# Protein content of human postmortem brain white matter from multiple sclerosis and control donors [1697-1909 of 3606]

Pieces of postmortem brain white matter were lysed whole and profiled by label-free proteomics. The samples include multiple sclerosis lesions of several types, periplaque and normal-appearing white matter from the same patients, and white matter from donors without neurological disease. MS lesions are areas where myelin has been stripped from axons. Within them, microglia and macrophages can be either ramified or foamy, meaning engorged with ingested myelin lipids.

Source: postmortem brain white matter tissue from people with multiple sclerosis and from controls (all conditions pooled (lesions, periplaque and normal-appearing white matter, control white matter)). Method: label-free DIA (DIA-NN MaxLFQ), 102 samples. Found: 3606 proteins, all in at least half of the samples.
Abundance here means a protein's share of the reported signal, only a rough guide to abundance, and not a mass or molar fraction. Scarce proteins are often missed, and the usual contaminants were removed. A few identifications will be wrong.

Endophilin-B2 (SH3GLB2): 47 ppm; La-related protein 1 (LARP1): 47 ppm; Sorting nexin-5 (SNX5): 47 ppm; 26S proteasome regulatory subunit 8 (PSMC5): 47 ppm; Glycylpeptide N-tetradecanoyltransferase 1 (NMT1): 47 ppm; Vacuolar protein sorting-associated protein 16 homolog (VPS16): 47 ppm; Pro-cathepsin H (CTSH): 47 ppm; 2-oxoisovalerate dehydrogenase subunit alpha, mitochondrial (BCKDHA): 47 ppm.
Leucine-rich repeat-containing protein 40 (LRRC40): 47 ppm; Nuclear receptor-binding protein 2 (NRBP2): 47 ppm; Transformer-2 protein homolog beta (TRA2B): 47 ppm; Spartin (SPART): 47 ppm; Haloacid dehalogenase-like hydrolase domain-containing protein 3 (HDHD3): 47 ppm; ADP-ribosylhydrolase ARH3 (ADPRS): 47 ppm; EF-hand domain-containing protein D1 (EFHD1): 47 ppm, found in 97 of 102; Integrin beta-2 (ITGB2): 47 ppm.
Cytoplasmic dynein 1 light intermediate chain 1 (DYNC1LI1): 47 ppm; Core histone macro-H2A.2 (MACROH2A2): 46 ppm, found in 97 of 102; Mannose-1-phosphate guanylyltransferase regulatory subunit alpha (GMPPA): 46 ppm; Bifunctional coenzyme A synthase (COASY): 46 ppm; Eukaryotic translation initiation factor 4 gamma 1 (EIF4G1): 46 ppm; PDZ and LIM domain protein 5 (PDLIM5): 46 ppm; CDP-diacylglycerol--inositol 3-phosphatidyltransferase (CDIPT): 46 ppm, found in 98 of 102; Phosphatidylinositol 5-phosphate 4-kinase type-2 beta (PIP4K2B): 46 ppm.
Proteasome inhibitor PI31 subunit (PSMF1): 46 ppm; Eukaryotic translation initiation factor 3 subunit B (EIF3B): 46 ppm; ADP-ribosylation factor-like protein 6-interacting protein 1 (ARL6IP1): 46 ppm; Proteasome subunit beta type-9 (PSMB9): 46 ppm; Maturin (MTURN): 46 ppm; Glycerol-3-phosphate phosphatase (PGP): 46 ppm; Alpha-ketoglutarate dehydrogenase component 4 (KGD4): 46 ppm, found in 101 of 102; Lysosome membrane protein 2 (SCARB2): 46 ppm.
Putative RNA-binding protein Luc7-like 2 (LUC7L2): 46 ppm, found in 101 of 102; Nebulette (NEBL): 46 ppm; Coiled-coil domain-containing protein 93 (CCDC93): 45 ppm, found in 97 of 102; GTPase-activating protein and VPS9 domain-containing protein 1 (GAPVD1): 45 ppm, found in 101 of 102; Scinderin (SCIN): 45 ppm; CYFIP-related Rac1 interactor A (CYRIA): 45 ppm; Bleomycin hydrolase (BLMH): 45 ppm; Hypoxia up-regulated protein 1 (HYOU1): 45 ppm.
Proteasome subunit beta type-7 (PSMB7): 45 ppm; Cullin-2 (CUL2): 45 ppm; Inosine-5'-monophosphate dehydrogenase 2 (IMPDH2): 45 ppm; Sterol carrier protein 2 (SCP2): 45 ppm; WD repeat domain phosphoinositide-interacting protein 2 (WIPI2): 45 ppm; Heterogeneous nuclear ribonucleoprotein A0 (HNRNPA0): 45 ppm; Mitochondrial pyruvate carrier 2 (MPC2): 45 ppm; Alanine aminotransferase 1 (GPT): 45 ppm.
26S proteasome regulatory subunit 7 (PSMC2): 45 ppm; Small glutamine-rich tetratricopeptide repeat-containing protein beta (SGTB): 45 ppm; Kallikrein-6 (KLK6): 45 ppm, found in 101 of 102; Protein enabled homolog (ENAH): 45 ppm; Eukaryotic translation initiation factor 3 subunit C (EIF3C): 45 ppm; LanC-like protein 2 (LANCL2): 45 ppm; Signal recognition particle subunit SRP54 (SRP54): 45 ppm; 3-phosphoinositide-dependent protein kinase 1 (PDPK1): 45 ppm.
Charged multivesicular body protein 1b (CHMP1B): 45 ppm, found in 101 of 102; 26S proteasome non-ATPase regulatory subunit 7 (PSMD7): 45 ppm; Phosphatase and actin regulator 1 (PHACTR1): 45 ppm, found in 101 of 102; Ubiquitin-like modifier-activating enzyme ATG7 (ATG7): 45 ppm; Poly(U)-binding-splicing factor PUF60 (PUF60): 45 ppm; Chromobox protein homolog 3 (CBX3): 45 ppm; Protein CDV3 homolog (CDV3): 44 ppm, found in 100 of 102; Rho GTPase-activating protein 44 (ARHGAP44): 44 ppm, found in 93 of 102.
Protein farnesyltransferase/geranylgeranyltransferase type-1 subunit alpha (FNTA): 44 ppm; Tropomodulin-1 (TMOD1): 44 ppm; BAR/IMD domain-containing adapter protein 2 (BAIAP2): 44 ppm; Mitofusin-2 (MFN2): 44 ppm; Bifunctional epoxide hydrolase 2 (EPHX2): 44 ppm; NADH dehydrogenase [ubiquinone] 1 alpha subcomplex subunit 7 (NDUFA7): 44 ppm; Scaffold attachment factor B1 (SAFB): 44 ppm; Ras-related protein Rab-2B (RAB2B): 44 ppm, found in 101 of 102.
Small ribosomal subunit protein eS7 (RPS7): 44 ppm; 26S proteasome non-ATPase regulatory subunit 4 (PSMD4): 44 ppm; Ubiquitin carboxyl-terminal hydrolase 9X (USP9X): 44 ppm; Rab3 GTPase-activating protein non-catalytic subunit (RAB3GAP2): 44 ppm; Beta-2-glycoprotein 1 (APOH): 44 ppm, found in 92 of 102; Dehydrogenase/reductase SDR family member 7 (DHRS7): 44 ppm; Malectin (MLEC): 44 ppm; WD repeat-containing protein 44 (WDR44): 44 ppm.
Contactin-associated protein-like 2 (CNTNAP2): 44 ppm; Integrin beta-8 (ITGB8): 44 ppm; Tyrosine-protein phosphatase non-receptor type 23 (PTPN23): 44 ppm; Transmembrane emp24 domain-containing protein 9 (TMED9): 44 ppm; A-type potassium channel modulatory protein DPP6 (DPP6): 44 ppm, found in 101 of 102; Nuclear ubiquitous casein and cyclin-dependent kinase substrate 1 (NUCKS1): 44 ppm; Proline-rich protein 36 (PRR36): 44 ppm, found in 89 of 102; Mevalonate kinase (MVK): 44 ppm, found in 82 of 102.
Carbonic anhydrase 14 (CA14): 43 ppm, found in 87 of 102; Exocyst complex component 2 (EXOC2): 43 ppm, found in 101 of 102; Huntingtin-interacting protein K (HYPK): 43 ppm; Acyl-protein thioesterase 2 (LYPLA2): 43 ppm, found in 101 of 102; GTP-binding protein Rheb (RHEB): 43 ppm; Tyrosine-protein kinase Fyn (FYN): 43 ppm; PDZ and LIM domain protein 3 (PDLIM3): 43 ppm, found in 100 of 102; Mth938 domain-containing protein (AAMDC): 43 ppm, found in 101 of 102.
Phosphoribosylformylglycinamidine synthase (PFAS): 43 ppm; Sodium- and chloride-dependent glycine transporter 1 (SLC6A9): 43 ppm, found in 101 of 102; Na(+)/H(+) exchange regulatory cofactor NHE-RF2 (NHERF2): 43 ppm; SNARE-associated protein Snapin (SNAPIN): 43 ppm, found in 97 of 102; Protein farnesyltransferase subunit beta (FNTB): 43 ppm; RNA 3'-terminal phosphate cyclase (RTCA): 43 ppm; Carnitine O-palmitoyltransferase 2, mitochondrial (CPT2): 43 ppm; 26S proteasome non-ATPase regulatory subunit 6 (PSMD6): 43 ppm.
Arylsulfatase A (ARSA): 43 ppm; Cell cycle exit and neuronal differentiation protein 1 (CEND1): 43 ppm; Iron-sulfur cluster assembly enzyme ISCU (ISCU): 43 ppm; Ras-related protein Rap-2b (RAP2B): 43 ppm; Epsin-2 (EPN2): 43 ppm; Glutamine amidotransferase-like class 1 domain-containing protein 1 (GATD1): 43 ppm; TBC1 domain family member 24 (TBC1D24): 43 ppm; Coatomer subunit gamma-1 (COPG1): 43 ppm.
Serine/threonine-protein phosphatase PP1-alpha catalytic subunit (PPP1CA): 42 ppm; Proteasome subunit beta type-5 (PSMB5): 42 ppm; Ras-related protein Rab-12 (RAB12): 42 ppm, found in 97 of 102; DNA fragmentation factor subunit alpha (DFFA): 42 ppm; Tubulin-specific chaperone D (TBCD): 42 ppm; Phosphoribosyl pyrophosphate synthase-associated protein 1 (PRPSAP1): 42 ppm; Immunoglobulin heavy variable 3-7 (IGHV3-7): 42 ppm, found in 80 of 102; Pre-mRNA-processing-splicing factor 8 (PRPF8): 42 ppm.
Dual specificity calcium/calmodulin-dependent 3',5'-cyclic nucleotide phosphodiesterase 1A (PDE1A): 42 ppm; AMP deaminase 2 (AMPD2): 42 ppm; Malignant T-cell-amplified sequence 1 (MCTS1): 42 ppm; Inositol-trisphosphate 3-kinase B (ITPKB): 42 ppm; Acyl-coenzyme A thioesterase 9, mitochondrial (ACOT9): 42 ppm; Ataxin-10 (ATXN10): 42 ppm; Rab-like protein 6 (RABL6): 42 ppm; Eukaryotic translation initiation factor 1 (EIF1): 42 ppm.
Palmitoyltransferase ZDHHC20 (ZDHHC20): 42 ppm, found in 93 of 102; E3 ubiquitin-protein ligase PPP1R11 (PPP1R11): 42 ppm; Synaptosomal-associated protein 23 (SNAP23): 42 ppm; GDP-L-fucose synthase (GFUS): 42 ppm; Prefoldin subunit 6 (PFDN6): 42 ppm, found in 100 of 102; EH domain-containing protein 4 (EHD4): 42 ppm, found in 101 of 102; Huntingtin-interacting protein 1-related protein (HIP1R): 42 ppm; Receptor expression-enhancing protein 2 (REEP2): 42 ppm, found in 101 of 102.
Dual specificity mitogen-activated protein kinase kinase 4 (MAP2K4): 41 ppm; Leucine-rich repeat-containing protein 57 (LRRC57): 41 ppm; Catenin alpha-1 (CTNNA1): 41 ppm; Inactive hydroxysteroid dehydrogenase-like protein 1 (HSDL1): 41 ppm, found in 101 of 102; NHL repeat-containing protein 2 (NHLRC2): 41 ppm; Growth arrest-specific protein 7 (GAS7): 41 ppm; Small ribosomal subunit protein uS17 (RPS11): 41 ppm; U8 snoRNA-decapping enzyme (NUDT16): 41 ppm.
Short/branched chain specific acyl-CoA dehydrogenase, mitochondrial (ACADSB): 41 ppm; Calpain-5 (CAPN5): 41 ppm; Immunoglobulin kappa variable 3D-11 (IGKV3D-11/IGKV3-11): 41 ppm, found in 90 of 102; DnaJ homolog subfamily C member 7 (DNAJC7): 41 ppm; Protein BRICK1 (BRK1): 41 ppm; ERI1 exoribonuclease 3 (ERI3): 41 ppm; Protein FAM241B (FAM241B): 41 ppm, found in 72 of 102; NudC domain-containing protein 2 (NUDCD2): 41 ppm.
Opioid growth factor receptor-like protein 1 (OGFRL1): 41 ppm, found in 98 of 102; Ubiquitin-like modifier-activating enzyme 5 (UBA5): 41 ppm; Beta-2-syntrophin (SNTB2): 41 ppm; Ornithine aminotransferase, mitochondrial (OAT): 41 ppm; Aminoacyl tRNA synthase complex-interacting multifunctional protein 2 (AIMP2): 41 ppm; Splicing factor U2AF 65 kDa subunit (U2AF2): 41 ppm; Retinol dehydrogenase 14 (RDH14): 41 ppm; Immunoglobulin heavy constant gamma 4 (IGHG4): 41 ppm, found in 93 of 102.
Coatomer subunit beta' (COPB2): 40 ppm; Adenylate kinase 2, mitochondrial (AK2): 40 ppm; Carbonic anhydrase 4 (CA4): 40 ppm, found in 89 of 102; Sorting and assembly machinery component 50 homolog (SAMM50): 40 ppm; Actin-binding protein WASF2 (WASF2): 40 ppm; PC4 and SFRS1-interacting protein (PSIP1): 40 ppm; ADP-ribosyl cyclase/cyclic ADP-ribose hydrolase 1 (CD38): 40 ppm; Proteasome activator complex subunit 2 (PSME2): 40 ppm.
Copper chaperone for superoxide dismutase (CCS): 40 ppm; Band 3 anion transport protein (SLC4A1): 40 ppm, found in 95 of 102; Paraspeckle component 1 (PSPC1): 40 ppm; Serine/threonine-protein kinase MRCK beta (CDC42BPB): 40 ppm; Receptor-type tyrosine-protein phosphatase F (PTPRF): 40 ppm; Vacuolar protein sorting-associated protein 4B (VPS4B): 40 ppm; DNA-dependent protein kinase catalytic subunit (PRKDC): 40 ppm; Intermembrane lipid transfer protein VPS13C (VPS13C): 40 ppm.
Lipoamide acyltransferase component of branched-chain alpha-keto acid dehydrogenase complex, mitochondrial (DBT): 40 ppm; Integrin alpha-1 (ITGA1): 40 ppm, found in 97 of 102; Ras-related protein Rab-9A (RAB9A): 40 ppm; DENN domain-containing protein 10 (DENND10): 40 ppm, found in 101 of 102; Calcium-binding protein 39 (CAB39): 40 ppm; Sorting nexin-30 (SNX30): 40 ppm, found in 100 of 102; Ubiquitin-like-conjugating enzyme ATG3 (ATG3): 40 ppm; DnaJ homolog subfamily C member 11 (DNAJC11): 40 ppm.
Dephospho-CoA kinase domain-containing protein (DCAKD): 40 ppm; Extracellular superoxide dismutase [Cu-Zn] (SOD3): 40 ppm; Thioredoxin-related transmembrane protein 1 (TMX1): 40 ppm; Phosphorylase b kinase gamma catalytic chain, skeletal muscle/heart isoform (PHKG1): 40 ppm, found in 101 of 102; Apoptosis inhibitor 5 (API5): 39 ppm; Translocon-associated protein subunit delta (SSR4): 39 ppm; Serine/threonine-protein kinase Nek7 (NEK7): 39 ppm; Fructose-1,6-bisphosphatase 1 (FBP1): 39 ppm.
Glutaredoxin-3 (GLRX3): 39 ppm, found in 100 of 102; Ras suppressor protein 1 (RSU1): 39 ppm; NADPH--cytochrome P450 reductase (POR): 39 ppm; Agrin (AGRN): 39 ppm; Ubiquitin-conjugating enzyme E2 Z (UBE2Z): 39 ppm; Retinal rod rhodopsin-sensitive cGMP 3',5'-cyclic phosphodiesterase subunit delta (PDE6D): 39 ppm; COP9 signalosome complex subunit 6 (COPS6): 39 ppm; L-aminoadipate-semialdehyde dehydrogenase-phosphopantetheinyl transferase (AASDHPPT): 39 ppm.
Axin interactor, dorsalization-associated protein (AIDA): 39 ppm; Phosphofurin acidic cluster sorting protein 2 (PACS2): 39 ppm, found in 101 of 102; COP9 signalosome complex subunit 7a (COPS7A): 39 ppm; FAS-associated factor 1 (FAF1): 39 ppm, found in 99 of 102; ELAV-like protein 3 (ELAVL3): 39 ppm, found in 90 of 102; Breakpoint cluster region protein (BCR): 39 ppm; Transmembrane emp24 domain-containing protein 10 (TMED10): 39 ppm; G-protein-signaling modulator 1 (GPSM1): 39 ppm, found in 99 of 102.
Dehydrogenase/reductase SDR family member 4 (DHRS4): 39 ppm; Ubiquitin carboxyl-terminal hydrolase 7 (USP7): 39 ppm; Charged multivesicular body protein 5 (CHMP5): 39 ppm; Sorting nexin-6 (SNX6): 38 ppm; Secernin-2 (SCRN2): 38 ppm.